== pph-6 Serine/threonine-protein phosphatase 6 catalytic subunit in Caenorhabditis elegans [Q09496] ==

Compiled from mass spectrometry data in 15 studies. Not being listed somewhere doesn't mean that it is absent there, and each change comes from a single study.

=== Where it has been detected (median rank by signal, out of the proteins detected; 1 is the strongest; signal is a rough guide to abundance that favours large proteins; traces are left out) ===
  embryo [rank 1200 of 1900 (1 study)]
  young adult [rank 2200 of 5200 (2 studies, 1500 to 2900)]
  whole body [rank 2300 of 5200 (6 studies, 1700 to 2800)]
  whole organism [rank 2600 of 5100 (3 studies, 390 to 2900)]
  whole animal [rank 3000 of 5000 (3 studies, 1500 to 3300)]
  L4 larva [rank 3300 of 6000 (1 study)]